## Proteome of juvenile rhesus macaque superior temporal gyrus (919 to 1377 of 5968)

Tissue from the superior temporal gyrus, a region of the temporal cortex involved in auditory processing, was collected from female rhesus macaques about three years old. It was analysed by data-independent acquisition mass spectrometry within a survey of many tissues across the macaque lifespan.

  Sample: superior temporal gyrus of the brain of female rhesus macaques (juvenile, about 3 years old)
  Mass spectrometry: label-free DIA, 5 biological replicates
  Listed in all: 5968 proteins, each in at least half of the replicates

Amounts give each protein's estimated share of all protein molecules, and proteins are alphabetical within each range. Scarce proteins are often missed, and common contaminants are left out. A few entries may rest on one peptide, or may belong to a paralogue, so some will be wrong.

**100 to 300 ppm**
gene_or_accession	description
A0A1D5Q209	
A0A1D5QPV3	
A0A1D5QTR5	
A0A1D5R044	
A0A1D5R6T2	
AP3M2	AP-3 complex subunit mu-2
APMAP	Adipocyte plasma membrane-associated protein
C2orf72	Uncharacterized protein C2orf72
CHMP4B	Charged multivesicular body protein 4B
EGK_00178	Calmodulin binding transcription activator 1
EGK_14701	RNA helicase
EGK_14818	Ribosomal protein
EGK_16363	Delta-catenin
EPN1	Epsin 1
F7EU16	
GNL1	Guanine nucleotide-binding protein-like 1
GPD1L	Glycerol-3-phosphate dehydrogenase [NAD(+)]
GRIN1	Glutamate receptor
GRM3	Metabotropic glutamate receptor 3
IGSF21	Immunoglobulin superfamily member 21
MAPK10	Stress-activated protein kinase JNK
MOBP	Myelin associated oligodendrocyte basic protein
NDUFB5	NADH dehydrogenase [ubiquinone] 1 beta subcomplex subunit 5, mitochondrial
PRPS2	Ribose-phosphate pyrophosphokinase 2
PTPRD	Receptor-type tyrosine-protein phosphatase delta
ROGDI	Protein rogdi homolog
RPS8	40S ribosomal protein S8
TNC	Tenascin

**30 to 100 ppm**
id	name
A0A1D5Q0S1	
A0A1D5Q3W5	
A0A1D5Q516	
A0A1D5Q5K4	
A0A1D5Q690	
A0A1D5Q801	
A0A1D5Q9H8	
A0A1D5Q9J1	
A0A1D5QBB9	
A0A1D5QBF8	
A0A1D5QBV0	
A0A1D5QD87	
A0A1D5QE99	
A0A1D5QG32	
A0A1D5QG35	
A0A1D5QGA7	
A0A1D5QGI9	
A0A1D5QH19	
A0A1D5QIY5	
A0A1D5QJ98	
A0A1D5QKU6	
A0A1D5QL29	
A0A1D5QMG1	
A0A1D5QNX0	Small ribosomal subunit protein eS17
A0A1D5QRL3	
A0A1D5QST3	
A0A1D5QUI1	
A0A1D5QV29	
A0A1D5QY56	
A0A1D5QYM6	
A0A1D5QZ96	
A0A1D5R071	
A0A1D5R0F8	
A0A1D5R1D9	
A0A1D5R3A7	
A0A1D5R913	
A0A1D5RBF7	
A0A1D5RD80	
A0A1D5RD87	
A0A1D5REM8	
A0A1D5RFB1	
A0A1D5RG25	
A0A1D5RJ26	
A0A1D5RJF7	
A0A1D5RJN2	
ABHD10	Palmitoyl-protein thioesterase ABHD10, mitochondrial
ABI1	Abl interactor 1
ABLIM1	Actin binding LIM protein 1
ABLIM2	Actin-binding LIM protein 2
ABR	Active breakpoint cluster region-related protein
ACADSB	Short/branched chain specific acyl-CoA dehydrogenase, mitochondrial
ACLY	ATP-citrate synthase
ACO1	Cytoplasmic aconitate hydratase
ACTN2	F-actin cross-linking protein
ACTR1B	Actin related protein 1B
ADAM23	Disintegrin and metalloproteinase domain-containing protein 23 preproprotein
ADCY10	Adenylate cyclase type 10
ADH5	S-(hydroxymethyl)glutathione dehydrogenase
AGAP3	ArfGAP with GTPase domain, ankyrin repeat and PH domain 3
AGL	Glycogen debranching enzyme
AHRR	Programmed cell death protein 6
AHSA1	Activator of 90 kDa heat shock protein ATPase homolog 1
AK3	Adenylate kinase 3
AKAP12	A-kinase anchor protein 12 isoform 1
AKAP7	A-kinase anchoring protein 7
ALCAM	CD166 antigen
ALDH1A1	aldehyde dehydrogenase (NAD(+))
ALDH1L1	10-formyltetrahydrofolate dehydrogenase
ALDH7A1	Alpha-aminoadipic semialdehyde dehydrogenase
AMPD2	AMP deaminase
ANK3	Ankyrin 3
ANP32A	Acidic leucine-rich nuclear phosphoprotein 32 family member
ANXA11	Annexin
ANXA7	Annexin
AP1M1	AP-1 complex subunit mu-1
AQP4	Aquaporin-4
ARHGAP32	Rho GTPase-activating protein 32
ARHGEF2	Rho guanine nucleotide exchange factor 2
ARHGEF7	Rho guanine nucleotide exchange factor 7
ARL6IP1	40S ribosomal protein S15a
ARL8A	ADP-ribosylation factor-like protein 8A
ARL8B	ADP-ribosylation factor-like protein 8B
ARPC5	Actin-related protein 2/3 complex subunit 5
ASB6	Ankyrin repeat and SOCS box containing 6
ASRGL1	Isoaspartyl peptidase/L-asparaginase
ATIC	Bifunctional purine biosynthesis protein ATIC
ATP5MJ	ATP synthase membrane subunit j
ATP8A1	Phospholipid-transporting ATPase
BCAP31	B-cell receptor-associated protein
BCO2	Carotenoid-cleaving dioxygenase, mitochondrial
BLVRA	Biliverdin reductase A
BLVRB	Flavin reductase (NADPH)
BRI3BP	BRI3-binding protein
BSCL2	Seipin
BTK	Mitochondrial import inner membrane translocase subunit
C1QBP	Complement component 1 Q subcomponent-binding protein, mitochondrial
C1QC	Complement C1q C chain
C9orf86	Rab-like protein 6
CAB39	Calcium-binding protein 39
CACNG3	Voltage-dependent calcium channel gamma-3 subunit
CALB2	Calretinin
CAMK1D	calcium/calmodulin-dependent protein kinase
CASKIN1	Caskin-1
CDC37	Hsp90 co-chaperone Cdc37
CDH2	Cadherin-2
CDK17	cyclin-dependent kinase
CDK5	Cyclin-dependent kinase 5
CELF2	CUGBP Elav-like family member 2
CELSR3	Cadherin EGF LAG seven-pass G-type receptor 3
CHERP	Calcium homeostasis endoplasmic reticulum protein
CHGB	Secretogranin-1
CHL1	Neural cell adhesion molecule L1-like protein
CLASP2	CLIP-associating protein 1
CMAS	N-acylneuraminate cytidylyltransferase
CNTNAP2	Contactin associated protein 2
COL4A3	Collagen type IV alpha 3 chain
COPS3	COP9 signalosome complex subunit 3
CORO1B	Coronin
COTL1	Coactosin-like protein
CPE	Carboxypeptidase E
CRK	Adapter molecule crk
CSE1L	Exportin-2
CSNK2B	Casein kinase II subunit beta
CST3	Cystatin-C
CTNNA2	Catenin alpha-2
CTNND1	Catenin delta 1
DARS1	Aspartate--tRNA ligase, cytoplasmic
DBNL	Drebrin-like protein
DCTN3	Dynactin subunit 3
DCXR	L-xylulose reductase
DDB1	DNA damage-binding protein 1
DENR	Density-regulated protein
DGKB	Diacylglycerol kinase
DLG3	Discs large MAGUK scaffold protein 3
DLGAP1	DLG associated protein 1
DLGAP3	DLG associated protein 3
DNAJA2	DnaJ homolog subfamily A member 2
DNAJB2	DnaJ heat shock protein family (Hsp40) member B2
DTD1	D-aminoacyl-tRNA deacylase
DYNC1I1	Cytoplasmic dynein 1 intermediate chain 1
DYNC1LI2	Dynein light intermediate chain
DYNLL1	Dynein light chain
EEF1D	Elongation factor 1-delta
EFHD2	EF-hand domain family member D2
EGK_01256	26S proteasome non-ATPase regulatory subunit 4
EGK_02112	Guanine nucleotide-binding protein subunit gamma
EGK_02871	Small ribosomal subunit protein eS10
EGK_03116	NADH-cytochrome b5 reductase
EGK_03872	Protein phosphatase 1H
EGK_03982	Ras association domain-containing protein 9
EGK_04171	Arf-GAP domain-containing protein
EGK_04412	Kinesin motor domain-containing protein
EGK_06292	26S proteasome regulatory subunit 6A
EGK_07498	Endoplasmic reticulum resident protein 44
EGK_10413	Peptidyl-prolyl cis-trans isomerase
EGK_11518	MARVEL domain-containing protein
EGK_11536	ADP-ribosylation factor
EGK_15643	Phosphopentomutase
EGK_18602	FHA domain-containing protein
EGK_18824	Glutathione reductase
EGK_19091	Carbonic anhydrase
EGK_19765	small monomeric GTPase
EGK_19801	RUN and FYVE domain-containing protein 2
EGK_20384	Peptidyl-prolyl cis-trans isomerase D
EGK_20887	Lysosome-associated membrane glycoprotein 2
ELAVL1	ELAV-like protein
ELOA	Large ribosomal subunit protein uL5
EPS15L1	Epidermal growth factor receptor substrate 15-like 1
ERC1	ELKS/RAB6-interacting/CAST family member 1
ERC2	ELKS/RAB6-interacting/CAST family member 2
ERF	[tau protein] kinase
ERP29	Endoplasmic reticulum resident protein 29
ETNPPL	Ethanolamine-phosphate phospho-lyase
F6PU89	
F6QQP0	Ig-like domain-containing protein
F6S3E9	
F6S4I0	
F6SI61	
F6SVG0	
F6T0Z6	
F6TSQ5	
F6W502	
F6WA43	Uncharacterized protein
F6WIP3	
F6X8A9	
F6Z6Q9	
F6ZLR4	
F7C7H6	
F7D8B2	
F7D9J7	
F7DKI0	Ig-like domain-containing protein
F7EGP4	
F7ERJ8	
F7EVM9	
F7F8K7	
F7FNK7	40S ribosomal protein S25
F7FYX9	
F7G304	
F7G7E5	
F7GJL7	
F7GKI2	
F7H5B5	
F7HCD8	
F7HHF9	26S proteasome regulatory subunit 4
F7HI62	Microtubule-associated proteins 1A/1B light chain 3B
F7HUG3	
FARSA	Phenylalanine--tRNA ligase alpha subunit
FBXL16	F-box/LRR-repeat protein 16
FBXO2	F-box protein 2
FIS1	Claudin
FKBP4	peptidylprolyl isomerase
FYN	Tyrosine-protein kinase
G7MS41	
GABBR2	Gamma-aminobutyric acid type B receptor subunit 2
GABRB2	Gamma-aminobutyric acid receptor subunit beta-2
GAD2	Glutamate decarboxylase 2
GARS1	Glycine--tRNA ligase
GGCT	Gamma-glutamylcyclotransferase
GIPC1	GIPC PDZ domain containing family member 1
GIT1	ARF GTPase-activating protein GIT1 isoform 1
GLRX5	Glutaredoxin-related protein 5, mitochondrial
GPRIN1	G protein-regulated inducer of neurite outgrowth 1
GPX4	Glutathione peroxidase
GRK2	G protein-coupled receptor kinase
GSK3B	Glycogen synthase kinase-3 beta
GSTA4	glutathione transferase
GUCY1B1	Guanylate cyclase soluble subunit beta-1
GUK1	Guanylate kinase
H2AZ1	Histone H2A
H9EQC8	
H9FU37	
H9Z595	
HACD3	Very-long-chain (3R)-3-hydroxyacyl-CoA dehydratase
HGS	Hepatocyte growth factor-regulated tyrosine kinase substrate
HINT1	Histidine triad nucleotide-binding protein 1
HNMT	Histamine N-methyltransferase
HNRNPA0	Heterogeneous nuclear ribonucleoprotein A0
HNRNPM	Heterogeneous nuclear ribonucleoprotein M
HSP90AA1	Heat shock protein HSP 90-alpha isoform 2
HYOU1	Hypoxia up-regulated protein 1
I2CUM6	
I2CYV6	
I2CYY2	
IKBKG	NF-kappa-B essential modulator
ILF2	Interleukin enhancer-binding factor 2
ILF3	Interleukin enhancer binding factor 3
IVD	Isovaleryl-CoA dehydrogenase, mitochondrial
KCNA1	Potassium voltage-gated channel subfamily A member 1
KCTD12	BTB/POZ domain-containing protein KCTD12
KCTD16	Potassium channel tetramerization domain containing 16
KHDRBS1	KH domain-containing, RNA-binding, signal transduction-associated protein 1
KIF21A	Kinesin-like protein KIF21A
LAP3	Cytosol aminopeptidase
LIN7C	Protein lin-7 homolog
LINGO1	Leucine rich repeat and Ig domain containing 1
LNPK	Endoplasmic reticulum junction formation protein lunapark
LOC106999718	40S ribosomal protein S26
LOC698874	Protocadherin alpha subfamily C, 2
LOC702125	AAA+ ATPase domain-containing protein
LOC706087	40S ribosomal protein S12
LOC706480	Nucleosome assembly protein 1-like 1
LRRC47	Leucine-rich repeat-containing protein 47
LRRC57	Leucine-rich repeat-containing protein 57
LYPLA1	Acyl-protein thioesterase 1
MACROH2A1	MacroH2A.1 histone
MAP3K3	mitogen-activated protein kinase kinase kinase
MAP4	Microtubule-associated protein
MAP6D1	MAP6 domain containing 1
MARC2	Mitochondrial amidoxime reducing component 2
MARK2	Serine/threonine-protein kinase MARK2
MAT2A	S-adenosylmethionine synthase
MAT2B	Methionine adenosyltransferase 2 subunit beta
MATR3	Matrin-3
MBLAC2	Acyl-coenzyme A thioesterase MBLAC2
MCTS1	Malignant T-cell-amplified sequence
MKLN1	Muskelin
MPP2	MAGUK p55 scaffold protein 2
MPST	Sulfurtransferase
MRPS36	28S ribosomal protein S36, mitochondrial
MTHFD1	C-1-tetrahydrofolate synthase, cytoplasmic
MTPN	Myotrophin
MTX2	Metaxin-2
MYADM	Myeloid-associated differentiation marker
MYH14	Myosin heavy chain 14
MYO18A	Unconventional myosin-XVIIIa
NACA	Nascent polypeptide associated complex subunit alpha
NAP1L4	Nucleosome assembly protein 1 like 4
NARS1	Asparagine--tRNA ligase, cytoplasmic
NASP	Nuclear autoantigenic sperm protein
NCS1	Neuronal calcium sensor 1
ND6	NADH-ubiquinone oxidoreductase chain 6
NDRG3	NDRG family member 3
NDUFB1	NADH dehydrogenase [ubiquinone] 1 beta subcomplex subunit 1
NDUFB7	NADH dehydrogenase [ubiquinone] 1 beta subcomplex subunit 7
NECTIN1	Nectin-1
NEMF	Ribosome quality control complex subunit NEMF
NMT1	Glycylpeptide N-tetradecanoyltransferase
NOVA1	NOVA alternative splicing regulator 1
NQO1	NAD(P)H dehydrogenase [quinone] 1
NRXN1	Neurexin-1
NUCB1	Nucleobindin-1
NUDC	Nuclear migration protein nudC
NUMBL	NUMB like endocytic adaptor protein
OGDHL	2-oxoglutarate dehydrogenase-like, mitochondrial
OGT	UDP-N-acetylglucosamine--peptide N-acetylglucosaminyltransferase 110 kDa subunit
P4HB	Protein disulfide-isomerase
PA2G4	Proliferation-associated protein 2G4
PADI2	Protein-arginine deiminase
PAFAH1B2	Platelet-activating factor acetylhydrolase IB subunit alpha2
PAK3	Serine/threonine-protein kinase PAK 3
PC	Pyruvate carboxylase
PCDH1	Protocadherin 1
PCLO	Protein piccolo
PCYOX1	Prenylcysteine oxidase 1
PEA15	Astrocytic phosphoprotein PEA-15
PEPD	Xaa-Pro dipeptidase
PFDN1	Prefoldin subunit 1
PGD	6-phosphogluconate dehydrogenase, decarboxylating
PGLS	6-phosphogluconolactonase
PGRMC2	Membrane-associated progesterone receptor component 2
PIP4K2A	Phosphatidylinositol 5-phosphate 4-kinase type-2 alpha
PIP5K1C	Phosphatidylinositol-4-phosphate 5-kinase type 1 gamma
PLPP3	Phospholipid phosphatase 3
POLR2A	DNA-directed RNA polymerase subunit
PPA2	Inorganic pyrophosphatase
PPFIA2	PTPRF interacting protein alpha 2
PPFIA3	Liprin-alpha-3
PPM1A	Protein phosphatase 1A
PPME1	Protein phosphatase methylesterase 1
PPP1CB	Serine/threonine-protein phosphatase
PPP2R5C	Serine/threonine-protein phosphatase 2A 56 kDa regulatory subunit
PPP2R5E	Serine/threonine-protein phosphatase 2A 56 kDa regulatory subunit
PPP5C	Serine/threonine-protein phosphatase
PREP	Prolyl endopeptidase
PRKCA	Protein kinase C
PRKCSH	Glucosidase 2 subunit beta
PRRT1	Proline rich transmembrane protein 1
PRXL2A	Peroxiredoxin-like 2A
PSIP1	PC4 and SFRS1-interacting protein
PSMA5	Proteasome subunit alpha type
PSMA7	Proteasome subunit alpha type
PSMB2	Proteasome subunit beta
PSMB4	Proteasome subunit beta
PSMB7	Proteasome subunit beta
PSMC2	26S proteasome regulatory subunit 7
PSMC4	26S proteasome regulatory subunit 6B
PSMC5	26S proteasome regulatory subunit 8
PSMD2	26S proteasome non-ATPase regulatory subunit 2
PTGDS	Prostaglandin-H2 D-isomerase
PTPN11	Tyrosine-protein phosphatase non-receptor type
RAB3GAP2	RAB3 GTPase activating non-catalytic protein subunit 2
RAB6B	Ras-related protein Rab-6B
RABGGTA	Geranylgeranyl transferase type-2 subunit alpha
RANBP1	Ran-specific GTPase-activating protein
RAP1GAP	RAP1 GTPase activating protein
RAP2A	Ras-related protein Rap-2
RBMX	Heterogeneous nuclear ribonucleoprotein G isoform 1
RDH12	NADP-retinol dehydrogenase
RHEB	GTP-binding protein Rheb
RHOT1	Mitochondrial Rho GTPase
RINT1	RAD50-interacting protein 1
RIPK3	Receptor-interacting serine/threonine-protein kinase 3
ROCK2	Rho-associated protein kinase
RPL10	Ribosomal protein L10
RPL13	60S ribosomal protein L13
RPL23	Large ribosomal subunit protein uL14
RPL27	60S ribosomal protein L27
RPL5	Large ribosomal subunit protein uL18
RPL6	60S ribosomal protein L6
RPL7	Large ribosomal subunit protein uL30
RPL8	Large ribosomal subunit protein uL2
RPN1	Dolichyl-diphosphooligosaccharide--protein glycosyltransferase subunit 1
RPS16	Small ribosomal subunit protein uS9
RPS19	Small ribosomal subunit protein eS19
RTCB	RNA-splicing ligase RtcB homolog
RTRAF	RNA transcription, translation and transport factor protein
SAR1B	small monomeric GTPase
SARS1	Serine--tRNA ligase, cytoplasmic
SCAMP1	Secretory carrier-associated membrane protein
SCAMP3	Secretory carrier-associated membrane protein
SCG2	Secretogranin-2
SCN2A	Sodium voltage-gated channel alpha subunit 2
SCN2B	Sodium channel regulatory subunit beta-2
SERPINA1	Alpha-1-antitrypsin
SFXN5	Sidoreflexin
SHANK3	SH3 and multiple ankyrin repeat domains protein 3
SHISA4	Shisa family member 4
SLC16A7	Monocarboxylate transporter 2
SLC1A4	Amino acid transporter
SLC25A10	Mitochondrial dicarboxylate carrier
SLC25A13	Electrogenic aspartate/glutamate antiporter SLC25A13, mitochondrial
SLC2A3	Solute carrier family 2, facilitated glucose transporter member 3
SLC32A1	Vesicular inhibitory amino acid transporter
SLC44A1	Choline transporter-like protein
SLC44A2	Choline transporter-like protein
SLIRP	SRA stem-loop-interacting RNA-binding protein, mitochondrial
SNRPD2	Small nuclear ribonucleoprotein Sm D2
SNRPD3	Small nuclear ribonucleoprotein Sm D3
SNX1	Sorting nexin-1
SOS1	Son of sevenless homolog 1
SPTBN4	Spectrin beta chain, brain 3 isoform sigma5
SRGAP3	SLIT-ROBO Rho GTPase activating protein 3
SST	Somatostatin
SUGT1	Protein SGT1 homolog
SYT7	Synaptotagmin-7
TFDP2	Transcription factor
TFG	Protein TFG isoform 1
TIMM13	Mitochondrial import inner membrane translocase subunit
TIMM9	Mitochondrial import inner membrane translocase subunit
TLN2	Talin 2
TMEM160	Transmembrane protein 160
TMEM205	Transmembrane protein 205
TMEM33	Transmembrane protein 33
TOLLIP	Toll-interacting protein
TOM1	Target of myb1 membrane trafficking protein
TPP2	Tripeptidyl-peptidase 2
TPT1	Translationally-controlled tumor protein
TSC22D1	TSC22 domain family protein 1
TTYH1	Protein tweety homolog
TUBA8	Tubulin alpha chain
TXNDC17	Thioredoxin domain-containing protein 17
TXNL1	Thioredoxin-like protein 1
UBE2K	Ubiquitin-conjugating enzyme E2 K
UBXN6	UBX domain-containing protein 6
VAT1	Synaptic vesicle membrane protein VAT-1 homolog
VPS26A	VPS26, retromer complex component A
VPS26B	VPS26, retromer complex component B
WDR37	WD repeat-containing protein 37
WIPI2	WD repeat domain phosphoinositide-interacting protein 2
XPNPEP1	Xaa-Pro aminopeptidase 1
XRCC6	X-ray repair cross-complementing protein 6